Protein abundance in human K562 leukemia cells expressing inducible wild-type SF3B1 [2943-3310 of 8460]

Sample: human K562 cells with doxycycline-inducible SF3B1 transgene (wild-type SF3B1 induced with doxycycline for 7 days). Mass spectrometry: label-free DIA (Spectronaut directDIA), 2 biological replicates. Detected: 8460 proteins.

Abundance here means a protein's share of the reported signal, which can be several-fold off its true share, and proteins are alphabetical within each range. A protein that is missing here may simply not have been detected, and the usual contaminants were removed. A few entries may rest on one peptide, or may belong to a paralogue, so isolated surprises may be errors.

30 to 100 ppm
• AAGAB – Alpha- and gamma-adaptin-binding protein p34
• ABCB8 – Mitochondrial potassium channel ATP-binding subunit
• ABCD3 – ATP-binding cassette sub-family D member 3
• ABHD11 – sn-1-specific diacylglycerol lipase ABHD11
• ABL1 – Tyrosine-protein kinase ABL1
• ACSF3 – Malonate--CoA ligase ACSF3, mitochondrial
• ACYP1 – Acylphosphatase-1
• ADD3 – Gamma-adducin
• AFG2B – ATPase family gene 2 protein homolog B
• AIDA – Axin interactor, dorsalization-associated protein
• AIFM2 – Ferroptosis suppressor protein 1
• AKAP1 – A-kinase anchor protein 1, mitochondrial
• AKAP8 – A-kinase anchor protein 8
• AKT1S1 – Proline-rich AKT1 substrate 1
• ALDH1A1 – Aldehyde dehydrogenase 1A1
• ALG3 – Dol-P-Man:Man(5)GlcNAc(2)-PP-Dol alpha-1,3-mannosyltransferase
• ALKBH4 – Alpha-ketoglutarate-dependent dioxygenase alkB homolog 4
• ANKZF1 – tRNA endonuclease ANKZF1
• AP1S1 – AP-1 complex subunit sigma-1A
• ARAP1 – Arf-GAP with Rho-GAP domain, ANK repeat and PH domain-containing protein 1
• ARFGAP1 – ADP-ribosylation factor GTPase-activating protein 1
• ARHGEF6 – Rho guanine nucleotide exchange factor 6
• ARHGEF7 – Rho guanine nucleotide exchange factor 7
• ARL6IP4 – ADP-ribosylation factor-like protein 6-interacting protein 4
• ARMC1 – Armadillo repeat-containing protein 1
• ASCC3 – Activating signal cointegrator 1 complex subunit 3
• ATP13A1 – Endoplasmic reticulum transmembrane helix translocase
• ATP2B4 – Plasma membrane calcium-transporting ATPase 4
• ATP6AP1 – V-type proton ATPase subunit S1
• ATP6V1D – V-type proton ATPase subunit D
• ATXN7L3B – Ataxin-7-like protein 3B
• AURKAIP1 – Small ribosomal subunit protein mS38
• AURKB – Aurora kinase B
• BAIAP2 – BAR/IMD domain-containing adapter protein 2
• BLM – RecQ-like DNA helicase BLM
• BPNT2 – Golgi-resident adenosine 3',5'-bisphosphate 3'-phosphatase
• BPTF – Nucleosome-remodeling factor subunit BPTF
• BSDC1 – BSD domain-containing protein 1
• BUB1B – Mitotic checkpoint serine/threonine-protein kinase BUB1 beta
• C17orf75 – Protein Njmu-R1
• C1orf122 – Uncharacterized protein C1orf122
• C2orf49 – Ashwin
• CAPN7 – Calpain-7
• CBLL1 – E3 ubiquitin-protein ligase Hakai
• CBX1 – Chromobox protein homolog 1
• CBX8 – Chromobox protein homolog 8
• CCDC59 – Thyroid transcription factor 1-associated protein 26
• CCNK – Cyclin-K
• CCZ1B/CCZ1 – Vacuolar fusion protein CCZ1 homolog B
• CD47 – Leukocyte surface antigen CD47
• CD59 – CD59 glycoprotein
• CD81 – CD81 antigen
• CDAN1 – Codanin-1
• CDC23 – Cell division cycle protein 23 homolog
• CDC40 – Pre-mRNA-processing factor 17
• CDCA5 – Sororin
• CDK13 – Cyclin-dependent kinase 13
• CDKN2AIP – CDKN2A-interacting protein
• CENPC – Centromere protein C
• CENPH – Centromere protein H
• CERT1 – Ceramide transfer protein
• CHD1L – Chromodomain-helicase-DNA-binding protein 1-like
• CHMP6 – Charged multivesicular body protein 6
• CIP2A – Protein CIP2A
• CLCN7 – H(+)/Cl(-) exchange transporter 7
• CLIP1 – CAP-Gly domain-containing linker protein 1
• CLPTM1 – Putative lipid scramblase CLPTM1
• CMTM3 – CKLF-like MARVEL transmembrane domain-containing protein 3
• COG4 – Conserved oligomeric Golgi complex subunit 4
• COG6 – Conserved oligomeric Golgi complex subunit 6
• COPRS – Coordinator of PRMT5 and differentiation stimulator
• COPS7A – COP9 signalosome complex subunit 7a
• COQ9 – Ubiquinone biosynthesis protein COQ9, mitochondrial
• CPNE2 – Copine-2
• CPT2 – Carnitine O-palmitoyltransferase 2, mitochondrial
• CTNNA1 – Catenin alpha-1
• CTSH – Pro-cathepsin H
• CTSL – Procathepsin L
• CZIB – CXXC motif containing zinc binding protein
• DBI – Acyl-CoA-binding protein
• DBT – Lipoamide acyltransferase component of branched-chain alpha-keto acid dehydrogenase complex, mitochondrial
• DCP2 – m7GpppN-mRNA hydrolase
• DCPS – m7GpppX diphosphatase
• DDX49 – Probable ATP-dependent RNA helicase DDX49
• DECR2 – Peroxisomal 2,4-dienoyl-CoA reductase [(3E)-enoyl-CoA-producing]
• DHODH – Dihydroorotate dehydrogenase (quinone), mitochondrial
• DHRS11 – Dehydrogenase/reductase SDR family member 11
• DHRS4 – Dehydrogenase/reductase SDR family member 4
• DIDO1 – Death-inducer obliterator 1
• DMAP1 – DNA methyltransferase 1-associated protein 1
• DNAJC10 – DnaJ homolog subfamily C member 10
• DNASE2 – Deoxyribonuclease-2-alpha
• DPCD – Protein DPCD
• DPYS – Dihydropyrimidinase
• DPYSL2 – Dihydropyrimidinase-related protein 2
• EDC3 – Enhancer of mRNA-decapping protein 3
• EFL1 – Elongation factor-like GTPase 1
• EIF4E2 – Eukaryotic translation initiation factor 4E type 2
• ELF1 – ETS-related transcription factor Elf-1
• EMC7 – Endoplasmic reticulum membrane protein complex subunit 7
• EML3 – Echinoderm microtubule-associated protein-like 3
• ESS2 – Splicing factor ESS-2 homolog
• ETFDH – Electron transfer flavoprotein-ubiquinone oxidoreductase, mitochondrial
• ETHE1 – Persulfide dioxygenase ETHE1, mitochondrial
• EXOC1 – Exocyst complex component 1
• EXOC5 – Exocyst complex component 5
• FAM114A2 – Protein FAM114A2
• FAM120A – Constitutive coactivator of PPAR-gamma-like protein 1
• FAM83G – Protein FAM83G
• FASTKD2 – FAST kinase domain-containing protein 2, mitochondrial
• FMNL1 – Formin-like protein 1
• FNBP4 – Formin-binding protein 4
• FXN – Frataxin, mitochondrial
• FXYD5 – FXYD domain-containing ion transport regulator 5
• FYTTD1 – UAP56-interacting factor
• GAGE2B/GAGE2D – G antigen 2B/2C
• GAMT – Guanidinoacetate N-methyltransferase
• GATD1 – Glutamine amidotransferase-like class 1 domain-containing protein 1
• GEMIN2 – Gem-associated protein 2
• GGA3 – ADP-ribosylation factor-binding protein GGA3
• GID8 – Glucose-induced degradation protein 8 homolog
• GIGYF2 – GRB10-interacting GYF protein 2
• GLE1 – mRNA export factor GLE1
• GLMN – Glomulin
• GLUL – Glutamine synthetase
• GMPPB – Mannose-1-phosphate guanylyltransferase catalytic subunit beta
• GOLPH3L – Golgi phosphoprotein 3-like
• GPAA1 – GPI-anchor transamidase component GPAA1
• GPATCH11 – G patch domain-containing protein 11
• HAUS4 – HAUS augmin-like complex subunit 4
• HCFC2 – Host cell factor 2
• HDAC6 – Protein deacetylase HDAC6
• HDAC7 – Histone deacetylase 7
• HINT2 – Adenosine 5'-monophosphoramidase HINT2
• HIRIP3 – HIRA-interacting protein 3
• HMGCL – Hydroxymethylglutaryl-CoA lyase, mitochondrial
• HMGCS1 – Hydroxymethylglutaryl-CoA synthase, cytoplasmic
• HOOK3 – Protein Hook homolog 3
• HS1BP3 – HCLS1-binding protein 3
• HSDL1 – Inactive hydroxysteroid dehydrogenase-like protein 1
• HSF1 – Heat shock factor protein 1
• HSP90AA4P – Putative heat shock protein HSP 90-alpha A4
• IBA57 – Iron-sulfur cluster assembly factor IBA57, mitochondrial
• IDH3B – Isocitrate dehydrogenase [NAD] subunit beta, mitochondrial
• IGBP1 – Immunoglobulin-binding protein 1
• ILK – Scaffold protein ILK
• ISCU – Iron-sulfur cluster assembly enzyme ISCU
• ISOC2 – Isochorismatase domain-containing protein 2
• JUND – Transcription factor JunD
• KIF4A – Chromosome-associated kinesin KIF4A
• KIFBP – KIF-binding protein
• KLHL11 – Kelch-like protein 11
• KNSTRN – Small kinetochore-associated protein
• KRAS – GTPase KRas
• LAMTOR2 – Ragulator complex protein LAMTOR2
• LAMTOR4 – Ragulator complex protein LAMTOR4
• LPCAT2 – Lysophosphatidylcholine acyltransferase 2
• LRCH4 – Leucine-rich repeat and calponin homology domain-containing protein 4
• LRPAP1 – Alpha-2-macroglobulin receptor-associated protein
• LZIC – Protein LZIC
• LZTFL1 – Leucine zipper transcription factor-like protein 1
• MAD1L1 – Mitotic spindle assembly checkpoint protein MAD1
• MAN2B1 – Lysosomal alpha-mannosidase
• MAP7D1 – MAP7 domain-containing protein 1
• MASTL – Serine/threonine-protein kinase greatwall
• MBD3 – Methyl-CpG-binding domain protein 3
• MCU – Calcium uniporter protein, mitochondrial
• MED1 – Mediator of RNA polymerase II transcription subunit 1
• METTL13 – eEF1A lysine and N-terminal methyltransferase
• METTL16 – RNA N(6)-adenosine-methyltransferase METTL16
• METTL2B – tRNA N(3)-cytidine methyltransferase METTL2B
• METTL3 – N(6)-adenosine-methyltransferase catalytic subunit METTL3
• MFAP1 – Microfibrillar-associated protein 1
• MINPP1 – Multiple inositol polyphosphate phosphatase 1
• MPG – DNA-3-methyladenine glycosylase
• MPI – Mannose-6-phosphate isomerase
• MRPL11 – Large ribosomal subunit protein uL11m
• MRPL3 – Large ribosomal subunit protein uL3m
• MRPL34 – Large ribosomal subunit protein bL34m
• MRPL37 – Large ribosomal subunit protein mL37
• MRPL39 – Large ribosomal subunit protein mL39
• MRPS35 – Small ribosomal subunit protein mS35
• MST1R – Macrophage-stimulating protein receptor
• MTFR2 – Mitochondrial fission regulator 2
• MTOR – Serine/threonine-protein kinase mTOR
• MYO6 – Unconventional myosin-VI
• NAA20 – N-alpha-acetyltransferase 20
• NARF – Nuclear prelamin A recognition factor
• NCAPG2 – Condensin-2 complex subunit G2
• NCBP2AS2 – Protein NCBP2AS2
• NCBP3 – Nuclear cap-binding protein subunit 3
• NDUFA12 – NADH dehydrogenase [ubiquinone] 1 alpha subcomplex subunit 12
• NDUFA8 – NADH dehydrogenase [ubiquinone] 1 alpha subcomplex subunit 8
• NDUFB3 – NADH dehydrogenase [ubiquinone] 1 beta subcomplex subunit 3
• NDUFS4 – NADH dehydrogenase [ubiquinone] iron-sulfur protein 4, mitochondrial
• NECTIN2 – Nectin-2
• NEK9 – Serine/threonine-protein kinase Nek9
• NELFE – Negative elongation factor E
• NGDN – Neuroguidin
• NIF3L1 – NIF3-like protein 1
• NKRF – NF-kappa-B-repressing factor
• NLRP2 – NACHT, LRR and PYD domains-containing protein 2
• NME3 – Nucleoside diphosphate kinase 3
• NOC3L – Nucleolar complex protein 3 homolog
• NOC4L – Nucleolar complex protein 4 homolog
• NPC2 – NPC intracellular cholesterol transporter 2
• NRF1 – Nuclear respiratory factor 1
• NSMCE3 – Non-structural maintenance of chromosomes element 3 homolog
• NT5DC1 – 5'-nucleotidase domain-containing protein 1
• NUP42 – Nucleoporin NUP42
• OBSL1 – Obscurin-like protein 1
• OGA – Protein O-GlcNAcase
• ORMDL1 – ORM1-like protein 1
• OSBPL9 – Oxysterol-binding protein-related protein 9
• OTULIN – Ubiquitin thioesterase otulin
• PCYOX1L – Prenylcysteine oxidase 1-like
• PDIA5 – Protein disulfide-isomerase A5
• PEA15 – Astrocytic phosphoprotein PEA-15
• PEX16 – Peroxisomal membrane protein PEX16
• PEX19 – Peroxisomal biogenesis factor 19
• PHPT1 – 14 kDa phosphohistidine phosphatase
• PIK3R1 – Phosphatidylinositol 3-kinase regulatory subunit alpha
• PINX1 – PIN2/TERF1-interacting telomerase inhibitor 1
• PLA2G4A – Cytosolic phospholipase A2
• PLSCR1 – Phospholipid scramblase 1
• PLXNA1 – Plexin-A1
• PNPO – Pyridoxine-5'-phosphate oxidase
• PODN – Podocan
• POGZ – Pogo transposable element with ZNF domain
• POLD2 – DNA polymerase delta subunit 2
• POLG2 – DNA polymerase subunit gamma-2
• POLR3F – DNA-directed RNA polymerase III subunit RPC6
• POM121C – Nuclear envelope pore membrane protein POM 121C
• PPM1A – Protein phosphatase 1A
• PPP1R12A – Protein phosphatase 1 regulatory subunit 12A
• PPP3R1 – Calcineurin subunit B type 1
• PPP4C – Serine/threonine-protein phosphatase 4 catalytic subunit
• PREPL – Prolyl endopeptidase-like
• PRIM2 – DNA primase large subunit
• PRKCB – Protein kinase C beta type
• PRUNE1 – Exopolyphosphatase PRUNE1
• PSMD10 – 26S proteasome non-ATPase regulatory subunit 10
• PTDSS1 – Phosphatidylserine synthase 1
• PTGES2 – Prostaglandin E synthase 2
• PUDP – Pseudouridine-5'-phosphatase
• PYM1 – Partner of Y14 and mago
• RAB22A – Ras-related protein Rab-22A
• RAB2B – Ras-related protein Rab-2B
• RAB4B – Ras-related protein Rab-4B
• RABL3 – Rab-like protein 3
• RANBP9 – Ran-binding protein 9
• RBBP7 – Histone-binding protein RBBP7
• RBM33 – RNA-binding protein 33
• RBM5 – RNA-binding protein 5
• RBM6 – RNA-binding protein 6
• RBMXL1 – RNA binding motif protein, X-linked-like-1
• RCC1L – RCC1-like G exchanging factor-like protein
• RCOR3 – REST corepressor 3
• RDH10 – Retinol dehydrogenase 10
• RDH11 – Retinol dehydrogenase 11
• RING1 – E3 ubiquitin-protein ligase RING1
• RINL – Ras and Rab interactor-like protein
• RIPK1 – Receptor-interacting serine/threonine-protein kinase 1
• RNF20 – E3 ubiquitin-protein ligase BRE1A
• RNF214 – RING finger protein 214
• RPAP1 – RNA polymerase II-associated protein 1
• RPAP3 – RNA polymerase II-associated protein 3
• RPF1 – Ribosome production factor 1
• RPS6KB1 – Ribosomal protein S6 kinase beta-1
• RPS6KB2 – Ribosomal protein S6 kinase beta-2
• RREB1 – Ras-responsive element-binding protein 1
• RUNX1 – Runt-related transcription factor 1
• RWDD1 – RWD domain-containing protein 1
• SBNO1 – Protein strawberry notch homolog 1
• SCAF1 – Splicing factor, arginine/serine-rich 19
• SCFD2 – Sec1 family domain-containing protein 2
• SCML2 – Sex comb on midleg-like protein 2
• SCO1 – Protein SCO1 homolog, mitochondrial
• SCYL2 – SCY1-like protein 2
• SDCBP – Syntenin-1
• SEPTIN6 – Septin-6
• SERF2 – Small EDRK-rich factor 2
• SFSWAP – Splicing factor, suppressor of white-apricot homolog
• SFT2D2 – Vesicle transport protein SFT2B
• SH3GLB2 – Endophilin-B2
• SHC1 – SHC-transforming protein 1
• SLAIN2 – SLAIN motif-containing protein 2
• SLC16A1 – Monocarboxylate transporter 1
• SLC25A17 – Peroxisomal membrane protein PMP34
• SLC25A25 – Mitochondrial adenyl nucleotide antiporter SLC25A25
• SLC5A6 – Sodium-dependent multivitamin transporter
• SMAD1 – Mothers against decapentaplegic homolog 1
• SMARCA2 – SWI/SNF-related matrix-associated actin-dependent regulator of chromatin subfamily A member 2
• SMIM7 – Small integral membrane protein 7
• SNF8 – Vacuolar-sorting protein SNF8
• SNX17 – Sorting nexin-17
• SOD2 – Superoxide dismutase [Mn], mitochondrial
• SPAG5 – Sperm-associated antigen 5
• SPATS2 – Spermatogenesis-associated serine-rich protein 2
• SPRYD4 – SPRY domain-containing protein 4
• SPTA1 – Spectrin alpha chain, erythrocytic 1
• SRP19 – Signal recognition particle 19 kDa protein
• SRPK2 – SRSF protein kinase 2
• STAMBP – STAM-binding protein
• STAT5B – Signal transducer and activator of transcription 5B
• STIM1 – Stromal interaction molecule 1
• STK39 – STE20/SPS1-related proline-alanine-rich protein kinase
• STK4 – Serine/threonine-protein kinase 4
• STX4 – Syntaxin-4
• STXBP5 – Syntaxin-binding protein 5
• SUGP1 – SURP and G-patch domain-containing protein 1
• SYVN1 – E3 ubiquitin-protein ligase synoviolin
• TAF1 – Transcription initiation factor TFIID subunit 1
• TAF7 – Transcription initiation factor TFIID subunit 7
• TBC1D13 – TBC1 domain family member 13
• TCAF1 – TRPM8 channel-associated factor 1
• TDP2 – Tyrosyl-DNA phosphodiesterase 2
• TENM1 – Teneurin-1
• TFIP11 – Tuftelin-interacting protein 11
• TIMM8B – Mitochondrial import inner membrane translocase subunit Tim8 B
• TIMMDC1 – Complex I assembly factor TIMMDC1, mitochondrial
• TIMP1 – Metalloproteinase inhibitor 1
• TMED8 – Protein TMED8
• TMEM106B – Transmembrane protein 106B
• TNIK – TRAF2 and NCK-interacting protein kinase
• TOP1MT – DNA topoisomerase I, mitochondrial
• TP53I3 – Quinone oxidoreductase PIG3
• TRIM11 – E3 ubiquitin-protein ligase TRIM11
• TRIP6 – Thyroid receptor-interacting protein 6
• TSR2 – Pre-rRNA-processing protein TSR2 homolog
• TST – Thiosulfate sulfurtransferase
• TTC21B – Tetratricopeptide repeat protein 21B
• TWF2 – Twinfilin-2
• UBA3 – NEDD8-activating enzyme E1 catalytic subunit
• UBA5 – Ubiquitin-like modifier-activating enzyme 5
• UBAP2 – Ubiquitin-associated protein 2
• UBE2G1 – Ubiquitin-conjugating enzyme E2 G1
• UBE2G2 – Ubiquitin-conjugating enzyme E2 G2
• UBE2O – (E3-independent) E2 ubiquitin-conjugating enzyme
• UBQLN2 – Ubiquilin-2
• UBR2 – E3 ubiquitin-protein ligase UBR2
• UHRF1 – E3 ubiquitin-protein ligase UHRF1
• UNC119B – Protein unc-119 homolog B
• URB2 – Unhealthy ribosome biogenesis protein 2 homolog
• USP16 – Ubiquitin carboxyl-terminal hydrolase 16
• USP36 – Ubiquitin carboxyl-terminal hydrolase 36
• USP48 – Ubiquitin carboxyl-terminal hydrolase 48
• VAPB – Vesicle-associated membrane protein-associated protein B/C
• VPS33B – Vacuolar protein sorting-associated protein 33B
• VPS36 – Vacuolar protein-sorting-associated protein 36
• VPS51 – Vacuolar protein sorting-associated protein 51 homolog
• WASHC2A – WASH complex subunit 2A
• WDR46 – WD repeat-containing protein 46
• WDR70 – WD repeat-containing protein 70
• WDR76 – WD repeat-containing protein 76
• WIZ – Protein Wiz
• XPO4 – Exportin-4
• XRCC4 – DNA repair protein XRCC4
• XYLB – Xylulose kinase
• ZAP70 – Tyrosine-protein kinase ZAP-70
• ZC3H14 – Zinc finger CCCH domain-containing protein 14
• ZC3H4 – Zinc finger CCCH domain-containing protein 4
• ZEB2 – Zinc finger E-box-binding homeobox 2
• ZNF280B – Zinc finger protein 280B
• ZNF595 – Zinc finger protein 595
• ZNF598 – E3 ubiquitin-protein ligase ZNF598
• ZWINT – Outer kinetochore KNL1 complex subunit ZWINT
• ZYG11B – Protein zyg-11 homolog B